Title: Alcohol dehydrogenase 3 (ADH3) in Vitis vinifera [Q9FZ00]

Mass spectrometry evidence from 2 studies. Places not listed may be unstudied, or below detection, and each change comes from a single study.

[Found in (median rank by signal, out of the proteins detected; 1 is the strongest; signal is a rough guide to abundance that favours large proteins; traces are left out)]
berry skin (Vitis vinifera with Vitis berlandieri with Vitis riparia) | rank 210 of 1000 (1 study)
berry skin | rank 260 of 1000 (1 study)
leaf petiole (Vitis vinifera with Grapevine red blotch virus) | rank 900 of 4000 (1 study)
berry skin (Vitis vinifera with Vitis labrusca) | rank 440 of 820 (1 study)
leaf petiole | rank 1300 of 3900 (1 study)